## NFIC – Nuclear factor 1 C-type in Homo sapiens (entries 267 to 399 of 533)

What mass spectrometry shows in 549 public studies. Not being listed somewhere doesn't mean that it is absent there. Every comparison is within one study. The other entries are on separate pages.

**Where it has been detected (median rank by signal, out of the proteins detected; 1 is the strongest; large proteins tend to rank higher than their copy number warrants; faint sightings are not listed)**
- HEL cells [rank 3400 of 5500 (1 study)]
- LX-2 cells [rank 4000 of 7300 (2 studies, 3500 to 4400)]
- DLD-1 cells [rank 4100 of 7800 (4 studies, 3200 to 4500)]
- A673 cells [rank 3600 of 5900 (2 studies)]
- naive T cells [rank 3400 of 5400 (1 study)]
- patient-derived tumoroids [rank 3800 of 6600 (1 study)]
- THP-1 macrophages [rank 3500 of 5600 (1 study)]
- DU145 cells [rank 3700 of 6200 (2 studies)]
- Calu-3 cells (Homo sapiens with Severe acute respiratory syndrome coronavirus 2) [rank 4100 of 7400 (1 study)]
- astrocytes (Homo sapiens with Severe acute respiratory syndrome coronavirus 2) [rank 3500 of 5600 (1 study)]
- AGS cells [rank 3800 of 6400 (2 studies, 2800 to 4800)]
- cardiac endothelial cells [rank 4400 of 8400 (1 study)]
- ovarian tumor [rank 4100 of 7300 (3 studies, 3300 to 5400)]
- HEK293T cells [rank 4200 of 7700 (6 studies, 3500 to 4600)]
- cardiac organoids [rank 3900 of 6600 (1 study)]
- SH-SY5Y cells [rank 4400 of 8000 (10 studies, middle half 4000 to 4600)]
- LS174T cells [rank 3800 of 6000 (1 study)]
- A549-ACE2 cells (Homo sapiens with Severe acute respiratory syndrome-related coronavirus) [rank 3700 of 5700 (1 study)]
- memory T cells [rank 3600 of 5500 (1 study)]
- PSN1 cells [rank 4600 of 8900 (1 study)]
- HEK293 cells [rank 4200 of 7300 (13 studies, middle half 3100 to 4500)]
- skin tumor [rank 4000 of 6500 (1 study)]
- KCNR cells [rank 4600 of 8700 (1 study)]
- PANC-1 cells [rank 4200 of 7200 (4 studies, 1900 to 4500)]
- dermal microvascular endothelial cells [rank 4000 of 6500 (1 study)]
- U1 cells (Homo sapiens with Human immunodeficiency virus 1) [rank 4000 of 6400 (1 study)]
- A375R cells [rank 3800 of 5600 (1 study)]
- HaCaT cells (Homo sapiens with Human alphaherpesvirus 1) [rank 3900 of 5800 (1 study)]
- MEG-01 cells [rank 4400 of 7400 (1 study)]
- kidney tubular epithelial cells [rank 5000 of 9200 (1 study)]
- prefrontal cortex [rank 4900 of 8500 (1 study)]
- blood outgrowth endothelial cells [rank 4900 of 8300 (1 study)]
- iPSC-derived cardiomyocytes [rank 5000 of 8500 (2 studies, 2800 to 7200)]
- TEX cells [rank 4400 of 6800 (1 study)]
- enteroids [rank 4400 of 6300 (1 study)]
- AsPC-1 cells [rank 4500 of 6700 (1 study)]
- SNU-423 cells [rank 4500 of 6600 (1 study)]
- A2780 cells [rank 4900 of 7600 (2 studies, 4500 to 5200)]
- HMy2.C1R cells [rank 5000 of 7700 (1 study)]
- GSC456 glioblastoma stem cells [rank 4700 of 7000 (1 study)]
- Mast97 cells [rank 5300 of 8700 (1 study)]
- NALM-6 cells [rank 5100 of 8100 (1 study)]
- EA.hy926 cells [rank 5100 of 7900 (2 studies, 4400 to 5700)]
- NCI-H1568 cells [rank 4800 of 7200 (1 study)]
- BE(2)-C cells [rank 4900 of 7400 (1 study)]
- T-REx-293 cells [rank 5500 of 8900 (1 study)]
- HepG2 cells [rank 5300 of 8200 (5 studies, 2100 to 5400)]
- endothelial colony forming cells [rank 5400 of 8300 (1 study)]
- SK-MEL-2 cells [rank 5300 of 8000 (1 study)]
- renal proximal tubular epithelial cells (Homo sapiens with BK polyomavirus) [rank 5200 of 7500 (1 study)]
- MAST109 cells [rank 5700 of 8700 (1 study)]
- iPSC-derived macrophages [rank 6100 of 9100 (1 study)]

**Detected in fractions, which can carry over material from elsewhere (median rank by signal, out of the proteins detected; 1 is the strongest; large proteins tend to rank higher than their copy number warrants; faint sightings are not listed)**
- engineered vascular tissue, ECM-enriched extract (guanidine) [rank 750 of 7800 (1 study)]
- BEAS-2B cells, nucleus [rank 720 of 3600 (1 study)]
- U2OS cells, chromatin [rank 840 of 4400 (2 studies, 700 to 970)]
- HCT116 cells, nucleus [rank 670 of 2700 (1 study)]
- RPE1 cells, chromatin [rank 1100 of 4600 (1 study)]
- glioblastoma cells, mitochondria-associated membranes [rank 1500 of 7500 (1 study)]
- fibroblasts, nucleus [rank 1400 of 6600 (1 study)]
- fibroblasts, nucleus (Homo sapiens with Murine respirovirus) [rank 1500 of 6600 (1 study)]
- engineered vascular tissue, soluble extract [rank 1700 of 8100 (1 study)]

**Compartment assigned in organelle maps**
- nucleus [NCI-H1568 cells, NCI-H1975 cells, NCI-H2009 cells, U2OS cells, liver, HEK293 cells, SGBS adipocytes, SGBS preadipocytes]

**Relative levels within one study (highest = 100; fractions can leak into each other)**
- bone cancer cell lines 100, central nervous system cancer cell lines 88, autonomic ganglia cancer cell lines 83, biliary tract cancer cell lines 81, down to haematopoietic and lymphoid cancer cell lines 27
- T47D cells 100, BT-20 cells 93, MCF7 cells 75, MDA-MB-157 cells 70, down to CAL-51 cells 48
- hepatocytes 100, hepatic stellate cells 30, liver sinusoidal endothelial cells 30, Kupffer cells 18
- foreskin fibroblasts 100, induced pluripotent stem cells 14, embryoid bodies 8
- RKO cells 100, HT-29 cells 69, induced pluripotent stem cells 12
- foreskin fibroblasts 100, embryoid bodies 31, embryonic stem cells 30
- foreskin fibroblasts 100, embryoid bodies 18, embryonic stem cells 13
- RPMI-7951 cells 100, G-361 cells 44, SK-MEL-1 cells 35, A375 cells 35, down to SK-MEL-3 cells 22
- KYSE-270 cells 100, SU.86.86 cells 70, TT cells 65, COR-L24 cells 31
- SK-N-AS cells 100, CAL-33 cells 94, HEK293T cells 18, Jurkat cells 12
- stromal vascular fraction 100, white adipose tissue 60, adipocytes 43
- HuH-1 cells 100, SNU-387 cells 98, Hep3B cells 62, PH5CH hepatocytes 45, down to Huh7 cells 4
- NCI-H1975 cells 100, BLM cells 95, LPS141 cells 83, NCI-H2030 cells 82, down to Jurkat cells 4
- MIA PaCa-2 cells 100, Panc 10.05 cells 41, PANC-1 cells 20, AsPC-1 cells 18, down to HPAC cells 7
- A549 cells 100, U2OS cells 94, GAMG cells 74, LNCaP cells 73, down to K562 cells 5
- HuH-1 cells 100, SNU-387 cells 96, Hep3B cells 62, PH5CH cells 44, down to Huh7 cells 4
- GIN28 cells 100, GIN31 cells 91, astrocytes 47, GIN8 cells 46

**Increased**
- osteogenic induction for 14 days vs growth medium (day 0), mock control cells — human ASC/TERT1 adipose-derived mesenchymal stem cells carrying an empty vector — 1.5x (n=3)
- alpha variant SARS-CoV-2 (7 days) vs not infected — human Calu-3 lung adenocarcinoma cells — 1.3x (n=3)
- embryoid body differentiation vs undifferentiated stem cells — embryoid bodies differentiated from human HS980 embryonic stem cells vs human HS980 embryonic stem cells — 1.3x (n=3)
- COX6B1 knockout vs wild type — human HEK293 cells — 1.9x (n=3)
- SDHA knockout vs control — human HEK293 cells — 1.8x (n=3)
- hypoxia (1% O2, 1 week) vs normoxia (21% O2) — human HEK293 wild-type cells — 1.9x (n=3)
- day 60 vs day 5 of maturation, cTnC D65A mutant — human iPSC-derived cardiomyocytes — 12x (n=3)
- iPSC-derived endothelial cells (day 21) vs undifferentiated iPSCs — human iPSC-derived endothelial cells vs human induced pluripotent stem cells — quantified only in iEC (n=3)
- differentiation day 1 (24 h) vs proliferating myoblasts (day -1) — immortalized human KM155C25 skeletal muscle satellite cells — 1.6x (n=3)
- differentiation day 2 (48 h) vs proliferating myoblasts (day -1) — immortalized human KM155C25 skeletal muscle satellite cells — 1.6x (n=3)
- differentiation day 3 (72 h) vs proliferating myoblasts (day -1) — immortalized human KM155C25 skeletal muscle satellite cells — 1.4x (n=3)
- differentiation day 4 (96 h) vs proliferating myoblasts (day -1) — immortalized human KM155C25 skeletal muscle satellite cells — 1.4x (n=3)
- MALAT1 knockdown vs negative control — human LM3 hepatocellular carcinoma cells — 1.6x (n=3)
- day 120 vs day 40 in hSYN1::dTomato+ neurons — hSYN1::dTomato-positive cells FACS-sorted from telencephalic organoids grown from human H9 dual reporter stem cells — 2.5x (n=3)
- STAU1 knockdown vs control — human RD embryonal rhabdomyosarcoma cells — 2.3x (n=3)
- retinoic acid then retinoic acid plus TPA in 10% FBS for 6 days vs undifferentiated — human SH-SY5Y neuroblastoma cells — 2.2x (n=3)
- SW620 vs SW480 cells — human SW620 colorectal adenocarcinoma cells vs human SW480 colorectal adenocarcinoma cells — 1.6x (n=3)
- day 60 vs day 40 — intact dorsal forebrain-enriched telencephalic organoids grown from human H9 embryonic stem cells — 1.8x (n=3)

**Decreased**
- adrenocortical tumour vs normal adrenal tissue — adrenal gland tissue from children — 1.9x (n=32)
- differentiated cells vs stem cells — differentiated epithelial cells of human colon organoids grown in vitro vs stem cells of human colon organoids grown in vitro — 1.6x (n=3)
- 17-AAG vs DMSO, in CHIP knockout cells — human cultured cell line — 2.2x (n=3)
- embryoid bodies vs iPSCs — embryoid bodies differentiated from human hi12 iPSCs vs human hi12 induced pluripotent stem cells — 1.8x (n=3)
- toxic epidermal necrolysis vs healthy skin — pan-cytokeratin-positive keratinocytes laser-microdissected from FFPE skin biopsies of people — 2.2x (n=5)
- neoplastic parenchyma vs histologically healthy acinar parenchyma — microdissected parenchymal regions of pancreas from pancreatic ductal adenocarcinoma patients — 3.3x (n=9)
- invasive carcinoma vs FOXJ1-negative epithelium — laser-microdissected epithelial cells from human fallopian tube lesions and high-grade serous carcinoma — 1.7x (n=6)
- 5 µM FRB44 vs untreated — patient-derived GNS166 glioma stem cells cultured as adherent neural stem cell cultures — 1.6x (n=4)
- 5 µM FRB56 vs untreated — patient-derived GNS166 glioma stem cells cultured as adherent neural stem cell cultures — 1.7x (n=4)
- KRAS G12D vs wild-type KRAS expression — human HEK293 Flp-In T-REx cells with tetracycline-induced KRAS-APEX2 fusion — 1.5x (n=3)
- MG132 vs DMSO in complete medium — human HEK293T cells — 1.9x (n=4)
- 14 days on 2D polystyrene vs day 0 — CD34-positive hematopoietic stem cells from mobilized peripheral blood of healthy donors, expanded in vitro — 2x (n=4)
- 14 days on 3D PDMS scaffolds vs day 0 — CD34-positive hematopoietic stem cells from mobilized peripheral blood of healthy donors, expanded in vitro — 1.9x (n=4)
- ionizing radiation-induced senescence vs proliferating cells — human hTERT RPE-1 retinal pigment epithelial cells — 2.8x (n=4)
- replicative senescent vs proliferative, both ATP-supplemented — NP-40-soluble fraction of human IMR90 lung fibroblasts — 1.7x (n=4)
- Inflachromene (5 days) vs untreated — proliferative early-passage human IMR90 lung fibroblasts — 1.8x (n=3)
- DMAG-17 (3 days) vs untreated — proliferative early-passage human IMR90 lung fibroblasts — 2.4x (n=3)
- serum starvation (0.01% FBS, 1 day) vs complete medium — proliferative early-passage human IMR90 lung fibroblasts — 1.5x (n=3)
- iPSC 201B7 vs parental dermal fibroblasts — human induced pluripotent stem cells 201B7 vs human dermal fibroblasts HDF1388 in culture — quantified only in Fibroblasts (n=3)
- FGF2 (24 h) vs control — human MCF-7 breast cancer cells — 1.8x (n=3)
- FGF4 (24 h) vs control — human MCF-7 breast cancer cells — 1.8x (n=3)
- STARD7 shRNA knockdown vs control shRNA — human MCF7 breast cancer cells — 2.2x (n=3)
- palbociclib (7 days) vs DMSO, in serum-containing medium — human MDA-MB-231 breast cancer cells — 2.3x (n=2)
- palbociclib (7 days) vs DMSO, serum-free medium for the last 24 h — human MDA-MB-231 breast cancer cells — 2.1x (n=3)
- MDA-MB-231 triple-negative breast cancer cells vs non-tumorigenic MCF-10A cells — human MDA-MB-231 breast cancer cells vs human MCF-10A breast epithelial cells — 5.2x (n=9)
- IGF1 supplementation vs none, day 5 of differentiation — primary human myotubes differentiated in culture from skeletal muscle myoblasts in serum-free medium — 1.5x (n=4)
- IGF1 supplementation vs none, day 7 of differentiation — primary human myotubes differentiated in culture from skeletal muscle myoblasts in serum-free medium — 2.2x (n=4)
- IGF1 supplementation vs none, day 8 of differentiation — primary human myotubes differentiated in culture from skeletal muscle myoblasts in serum-free medium — 2.5x (n=4)
- IGF1 supplementation vs none, day 10 of differentiation — primary human myotubes differentiated in culture from skeletal muscle myoblasts in serum-free medium — 3.1x (n=4)
- day 10 vs day 1 of differentiation, with IGF1 — primary human myotubes differentiated in culture from skeletal muscle myoblasts in serum-free medium — 2.4x (n=4)
- RMC-7977 (168 h) vs DMSO — human PANC-1 pancreatic cancer cells — 1.6x (n=3)
- acinar cell carcinoma vs normal — formalin-fixed paraffin-embedded pancreas tissue from people — 2.1x (n=9)
- pancreatoblastoma vs normal — formalin-fixed paraffin-embedded pancreas tissue from people — 3x (n=9)
- pancreatic ductal adenocarcinoma vs normal — formalin-fixed paraffin-embedded pancreas tissue from people — 3.4x (n=9)
- signet ring carcinoma cells vs non-cancerous epithelial cells — laser-microdissected cells from formalin-fixed prostate tissue of a patient with signet ring cell carcinoma — 2.3x (n=3)
- day 3 vs day 0 of neuronal induction, 2D culture — human ReNcell neural stem cells differentiated into neurons — 1.4x (n=2)